Title: K+/Cl-Cotransporter (kcc-2) in Caenorhabditis elegans

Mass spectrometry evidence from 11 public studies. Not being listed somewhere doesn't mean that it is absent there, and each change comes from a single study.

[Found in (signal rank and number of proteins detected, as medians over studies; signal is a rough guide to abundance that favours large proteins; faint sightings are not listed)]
• larva [rank 680 of 3300 (1 study)]
• young adult [rank 2100 of 5200 (2 studies, 1500 to 2700)]
• whole organism [rank 2900 of 5200 (2 studies, 2800 to 3000)]
• whole body [rank 3400 of 5100 (3 studies, 2600 to 3500)]
• whole animal [rank 3700 of 6000 (1 study)]

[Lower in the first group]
• soluble fraction of lysate from non-synchronized hsp-17 deletion Caenorhabditis elegans heated at 37 °C; added Hsp17 vs no added chaperone: 1.8x (n=4)
• soluble fraction of lysate from non-synchronized hsp-17 deletion Caenorhabditis elegans heated at 37 °C; added Sip1 vs no added chaperone: 2.3x (n=4)

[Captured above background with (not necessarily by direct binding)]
• streptavidin pull-downs of biotinylated proteins from whole L4/young adult Caenorhabditis elegans MP3 strain; SUTU-7::TurboID pull-down vs SEC-61.B TurboID control: 2.1x (n=3)
• streptavidin pull-downs of biotinylated proteins from whole L4/young adult Caenorhabditis elegans MP3 strain; SUTU-7::TurboID pull-down in maco-1 mutant vs SEC-61.B TurboID control: 2.3x (n=3)